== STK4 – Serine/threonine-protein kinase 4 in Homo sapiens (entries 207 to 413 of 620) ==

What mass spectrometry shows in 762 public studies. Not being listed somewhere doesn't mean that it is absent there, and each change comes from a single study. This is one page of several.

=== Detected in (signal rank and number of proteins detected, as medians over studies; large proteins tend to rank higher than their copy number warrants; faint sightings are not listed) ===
mesangial cells; no. 2400 of 6800 (1 study)
urothelial tumoroids; no. 1800 of 3800 (1 study)
T24 cells; no. 2000 of 4400 (4 studies, 1000 to 3900)
dental pulp stem cells; no. 2000 of 4400 (1 study)
AMO-1 cells; no. 2200 of 5300 (1 study)
cortical organoids; no. 2200 of 5400 (2 studies, 1900 to 2500)
ALL-SIL cells; no. 1700 of 3300 (1 study)
circulating osteoprogenitor cells; no. 1600 of 2900 (1 study)
macrophages; no. 1800 of 3600 (2 studies, 1600 to 2000)
MCF7 and T47D cells; no. 2600 of 7400 (1 study)
SK-HEP-1 cells; no. 1800 of 3600 (1 study)
neural progenitor cells; no. 2700 of 7500 (2 studies, 2500 to 2800)
AML blasts; no. 2300 of 5800 (2 studies, 1400 to 3300)
A375 cells; no. 2400 of 6000 (10 studies, middle half 2100 to 2900)
A549 cells; no. 2600 of 6900 (21 studies, middle half 1800 to 3500)
SK-MEL-147 cells; no. 2800 of 8000 (1 study)
lung tumor; no. 2000 of 4100 (4 studies, 1800 to 3200)
head and neck squamous cell carcinoma tumor; no. 3000 of 9200 (1 study)
SNU-387 cells; no. 2500 of 6300 (2 studies, 2300 to 2700)
KARPAS-45 cells; no. 1800 of 3400 (1 study)
MDA-MB-231 cells; no. 2400 of 5900 (19 studies, middle half 1900 to 2800)
HFFF2 cells; no. 2600 of 6700 (1 study)
MUTZ-3 cells; no. 2000 of 4200 (1 study)
Hep3B2.1-7 cells; no. 2600 of 6600 (1 study)
LS1034 cells; no. 2800 of 7900 (1 study)
Caco-2 cells; no. 2300 of 5200 (5 studies, 1400 to 4000)
BT-474 cells; no. 2500 of 6100 (3 studies, 1700 to 3800)
HEK293 cells; no. 2500 of 6200 (38 studies, middle half 2000 to 3400)
HMEC-1 cells; no. 1900 of 3300 (1 study)
tumor-associated macrophages; no. 2200 of 4700 (2 studies, 1500 to 2900)
KM12 cells; no. 2400 of 5500 (2 studies, 2200 to 2600)
articular chondrocytes; no. 2800 of 7200 (1 study)
keratinocytes; no. 2200 of 4600 (2 studies, 2000 to 2400)
HPB-ALL cells; no. 1900 of 3200 (1 study)
iPSC-derived astrocytes (Homo sapiens with JC polyomavirus); no. 2800 of 7600 (1 study)
NCI-H2030 cells; no. 2400 of 5600 (2 studies, 2400 to 2500)
QBI-293 cells; no. 2700 of 7000 (1 study)
induced neurons; no. 2900 of 7600 (3 studies, 1900 to 4300)
U2OS cells; no. 2700 of 6600 (13 studies, middle half 2300 to 3200)
subcutaneous adipose tissue; no. 2100 of 3900 (1 study)
kidney; no. 2000 of 3700 (2 studies, 1100 to 2900)
SeAx cells; no. 1900 of 3500 (1 study)
Flp-In T-REx 293 cells; no. 3000 of 8300 (1 study)
SU-DIPGXIII cells; no. 1700 of 2600 (1 study)
colon submucosa/wall; no. 1800 of 3000 (1 study)
WM239A cells; no. 2800 of 7200 (1 study)
NCI-H23 cells; no. 2600 of 6100 (2 studies, 2100 to 3000)
CHME3 cells; no. 2000 of 3800 (1 study)
vertebra; no. 2500 of 5700 (1 study)
trophectoderm-like cells; no. 3100 of 8600 (1 study)
iPSC-derived myoblasts; no. 2500 of 5700 (1 study)
bladder cancer cell lines; no. 2300 of 4900 (1 study)
HAP1 cells; no. 2800 of 7100 (7 studies, 2300 to 3200)
NCI-H1568 cells; no. 2800 of 7200 (1 study)
embryonic stem cells; no. 2900 of 7200 (5 studies, 2800 to 3900)
HEL92.1.7 cells; no. 2600 of 5800 (1 study)
MO3.13 cells; no. 1900 of 3200 (1 study)
melanoma; no. 2900 of 7300 (3 studies, 1100 to 4300)
tumor; no. 2700 of 6200 (1 study)
NCI-H838 cells; no. 1900 of 3100 (1 study)
urothelial cells; no. 3000 of 7500 (1 study)
lentoid bodies; no. 3200 of 8700 (1 study)
PEER cells; no. 2000 of 3400 (1 study)
K029A cells; no. 2700 of 6300 (1 study)
UT-7 cells; no. 2600 of 5900 (1 study)
gingival fibroblasts (Homo sapiens with Human alphaherpesvirus 1); no. 2500 of 5200 (1 study)
sonicate fluid; no. 1800 of 2700 (1 study)
MEG-01 cells; no. 2900 of 7300 (2 studies, 1600 to 4300)
HLE-B3 cells; no. 2400 of 4600 (1 study)
urothelial cells (Homo sapiens with BK polyomavirus); no. 3000 of 7500 (1 study)
U-87 MG cells; no. 3100 of 7900 (2 studies, 2200 to 3900)
HBEC3-KT cells; no. 2400 of 4600 (1 study)
C-28/I2 cells; no. 2100 of 3800 (1 study)
cancer-associated fibroblasts; no. 2800 of 6700 (2 studies, 2300 to 3400)
skull bone marrow; no. 2300 of 4300 (1 study)
AC16 cells (Homo sapiens with Severe acute respiratory syndrome coronavirus 2); no. 2300 of 4400 (1 study)
GSC456 glioblastoma stem cells; no. 2900 of 7000 (1 study)
GAMG cells; no. 3000 of 7000 (2 studies, 2000 to 3900)
HEK293 Flp-In cells; no. 3300 of 8400 (1 study)
BT-20 cells; no. 3200 of 8100 (1 study)
prefrontal cortex; no. 3300 of 8500 (1 study)
cancer cell lines; no. 3000 of 6900 (2 studies, 2100 to 3800)
TIG-3 cells; no. 2900 of 6700 (1 study)
A549-hACE2 cells (Homo sapiens with Severe acute respiratory syndrome coronavirus 2); no. 2900 of 6700 (1 study)
pancreatic cancer cells; no. 3000 of 7000 (2 studies, 2400 to 3600)
urothelial tumor cells; no. 2200 of 3700 (1 study)
LGG275 astrocytoma cells; no. 2600 of 5300 (1 study)
MFM223 and MDA-MB-231 cells; no. 3000 of 6900 (1 study)
EA.hy926 cells; no. 3200 of 7900 (2 studies, 2900 to 3500)
1BR3-hTERT cells; no. 3100 of 7400 (1 study)
A549-hACE2 cells; no. 3000 of 6700 (1 study)
HEK293T cells; no. 2800 of 5800 (33 studies, middle half 2400 to 3400)
MIA PaCa-2 cells; no. 2900 of 6500 (6 studies, 1600 to 3800)
K562 cells; no. 2900 of 6500 (18 studies, middle half 2500 to 3700)
glioblastoma; no. 3300 of 8300 (2 studies, 1800 to 4900)
PC-3 cells; no. 3100 of 7200 (4 studies, 2400 to 4600)
skull; no. 2600 of 5100 (1 study)
PANC-1 cells; no. 3100 of 7200 (4 studies, 1900 to 3400)
diffuse intrinsic pontine glioma cells; no. 2100 of 3300 (1 study)
MD55A3 cells; no. 3200 of 7700 (1 study)
gastric cancer cell lines; no. 3200 of 7500 (1 study)
Ewing sarcoma xenograft tumors (Homo sapiens with Mus musculus); no. 2800 of 5600 (1 study)
SUP-T1 cells; no. 2100 of 3100 (1 study)
skin fibroblasts; no. 2800 of 5800 (2 studies, 1800 to 3900)
ARPE-19 cells; no. 3000 of 6600 (2 studies, 2700 to 3400)
A549 cells (Homo sapiens with Simian adenovirus Y25 with Severe acute respiratory syndrome coronavirus 2); no. 3000 of 6400 (1 study)
granulosa cells; no. 2600 of 4600 (3 studies, 2200 to 3200)
LS180 cells; no. 3900 of 11000 (1 study)
LM3 cells; no. 2700 of 5300 (1 study)
A-498 cells; no. 3200 of 7400 (1 study)
breast; no. 3100 of 6600 (2 studies, 3000 to 3100)
A431 cells; no. 3400 of 8000 (2 studies, 2700 to 4100)
pluripotent stem cell-derived neurons; no. 2400 of 4100 (1 study)
PSN1 cells; no. 3600 of 8900 (1 study)
hTERT RPE-1 cells; no. 3400 of 7800 (2 studies, 3000 to 3800)
IMR-90 cells; no. 3300 of 7500 (1 study)
H9 embryonic stem cells; no. 2600 of 4600 (1 study)
pluripotent stem cells; no. 2900 of 5600 (1 study)
KYSE-270 cells; no. 3500 of 8300 (1 study)
SW1463 cells; no. 3600 of 8600 (1 study)
HFFF-TERT fibroblasts (Homo sapiens with Human betaherpesvirus 5); no. 3200 of 7000 (2 studies, 3000 to 3500)
HaCaT cells; no. 3600 of 8400 (3 studies, 3400 to 5100)
ovarian tumor; no. 3300 of 7300 (3 studies, 2500 to 4700)
brain; no. 2900 of 5700 (2 studies, 2700 to 3200)
mesenchymal stem cells; no. 3200 of 6900 (2 studies, 3000 to 3500)
VL-17A cells; no. 3100 of 6100 (1 study)
dermal fibroblasts; no. 3100 of 6400 (3 studies, 2000 to 3900)
A549-ACE2 cells (Homo sapiens with Severe acute respiratory syndrome coronavirus 2); no. 3000 of 5700 (3 studies, 2800 to 3700)
hippocampus; no. 2500 of 4100 (1 study)
Hs 578T cells; no. 2900 of 5500 (1 study)
stem cell-derived islets; no. 2700 of 4700 (1 study)
HEK293A cells; no. 2600 of 4400 (1 study)
A549-ACE2 cells; no. 3000 of 5700 (3 studies, 2700 to 3900)
umbilical vein endothelial cells; no. 3000 of 5900 (3 studies, 2400 to 3800)
liver; no. 3100 of 6100 (4 studies, 2200 to 4000)
metastatic pancreatic ductal adenocarcinoma tumor; no. 3300 of 7000 (1 study)
white matter; no. 3300 of 6900 (1 study)
myotubes; no. 2800 of 4800 (1 study)
esophagus; no. 3100 of 5900 (2 studies, 2600 to 3500)
RCC4 cells; no. 3200 of 6300 (1 study)
induced pluripotent stem cells; no. 3500 of 7800 (13 studies, middle half 2600 to 4000)
luminal progenitor cells; no. 3100 of 5800 (1 study)
cerebral organoids; no. 3300 of 6800 (5 studies, 2100 to 4400)
brain organoids (Homo sapiens with Oropouche virus); no. 2900 of 5200 (1 study)
SK-N-BE(2) cells; no. 3500 of 7600 (1 study)
HT-1080 cells; no. 3700 of 8200 (3 studies, 910 to 3900)
telencephalic organoids; no. 3100 of 5900 (1 study)
BeWo b30 cells; no. 2400 of 3400 (1 study)
SH-SY5Y cells; no. 3500 of 7500 (11 studies, middle half 2800 to 4100)
NCI-H1975 cells; no. 3600 of 7900 (1 study)
midbrain organoids; no. 3200 of 6300 (1 study)
stratum corneum; no. 2400 of 3500 (1 study)
OVCAR-8 cells; no. 3300 of 6300 (2 studies, 3100 to 3400)
renal proximal tubular epithelial cells (Homo sapiens with BK polyomavirus); no. 3600 of 7500 (1 study)
hCMEC/D3 cells; no. 3100 of 5500 (2 studies, 1600 to 4600)
skin; no. 2500 of 3700 (3 studies, 1600 to 3100)
bronchial epithelial cells; no. 3100 of 5500 (1 study)
SK-OV-3 cells; no. 2900 of 4800 (1 study)
MDA-MB-468 cells; no. 3900 of 8800 (2 studies, 3100 to 4600)
SK-MEL-239 cells; no. 2800 of 4700 (1 study)
colon; no. 2800 of 4600 (4 studies, 530 to 3000)
pancreas; no. 3300 of 6300 (2 studies, 3200 to 3400)
Caco-2 cells (Homo sapiens with Severe acute respiratory syndrome coronavirus 2); no. 3000 of 5100 (4 studies, 2500 to 4100)
colon mucosa; no. 2800 of 4600 (2 studies, 2300 to 3300)
293T cells; no. 3600 of 7600 (1 study)
placenta barrier model; no. 3500 of 7000 (1 study)
293T cells (Homo sapiens with Severe acute respiratory syndrome coronavirus 2); no. 3600 of 7600 (1 study)
SaOS-2 cells; no. 3500 of 7000 (1 study)
transplanted colon organoids; no. 3400 of 6700 (1 study)
fibroblasts (Homo sapiens with human cytomegalovirus); no. 3400 of 6600 (1 study)
pancreatic duct-like organoids; no. 3000 of 5000 (2 studies, 2700 to 3300)
renal proximal tubular epithelial cells; no. 3700 of 7500 (1 study)
SUM159PT cells; no. 3300 of 6000 (4 studies, 2600 to 3700)
LNCaP cells; no. 3700 of 7600 (2 studies, 3300 to 4000)
RD cells; no. 3700 of 7700 (2 studies, 3300 to 4100)
carotid atherosclerotic plaque; no. 2800 of 4400 (1 study)
A549 cells (Homo sapiens with Severe acute respiratory syndrome coronavirus 2); no. 3100 of 5500 (2 studies, 2300 to 4000)
anterior lens capsule; no. 3100 of 5500 (1 study)
A549 cells (Homo sapiens with Human adenovirus C serotype 5); no. 3200 of 5600 (1 study)
neuroblastoma cells; no. 2600 of 3800 (1 study)
neural stem cells; no. 3900 of 8400 (2 studies, 2800 to 5000)
T47D cells; no. 3300 of 5800 (2 studies, 2500 to 4100)
limbal epithelial stem cells; no. 2700 of 4100 (1 study)
aortic smooth muscle cells; no. 3100 of 5300 (1 study)
A549 cells (Homo sapiens with Influenza A virus); no. 4000 of 8600 (3 studies, 2600 to 4800)
OKF6/TERT1 cells; no. 2800 of 4100 (1 study)
bronchial epithelial cells (Homo sapiens with Severe acute respiratory syndrome coronavirus 2); no. 3200 of 5400 (1 study)
fibroblasts (Homo sapiens with Murine respirovirus); no. 3700 of 7300 (1 study)
pericytes (Homo sapiens with Severe acute respiratory syndrome coronavirus 2); no. 3500 of 6500 (1 study)
pelvis; no. 3200 of 5400 (1 study)
jejunal enteroids; no. 3600 of 6700 (1 study)
HSMM-C3 cells; no. 2800 of 4100 (1 study)
fibroblasts; no. 3800 of 7300 (3 studies, 3000 to 4300)
colon organoids; no. 3800 of 7500 (1 study)
pericytes (Homo sapiens with Human immunodeficiency virus 1 with Severe acute respiratory syndrome coronavirus 2); no. 3600 of 6500 (1 study)
SK-N-SH cells (Homo sapiens with Severe acute respiratory syndrome coronavirus 2); no. 3000 of 4600 (1 study)
pericytes; no. 3600 of 6500 (1 study)
MCF-7 cells; no. 3900 of 7400 (13 studies, middle half 2900 to 4000)
RPE-1 cells; no. 3000 of 4600 (1 study)
TT cells; no. 4100 of 8100 (1 study)
tumor pericytes; no. 3400 of 5600 (1 study)
iPSC-derived cardiac cells; no. 3800 of 6800 (1 study)
H460 cells; no. 3700 of 6500 (1 study)
liver sinusoidal endothelial cells; no. 3800 of 6800 (1 study)
VCaP cells; no. 3800 of 7100 (1 study)
ovarian clear cell carcinoma cells; no. 3600 of 6100 (1 study)
Merkel cell carcinoma xenograft tumor (Homo sapiens with Mus musculus); no. 4700 of 11000 (1 study)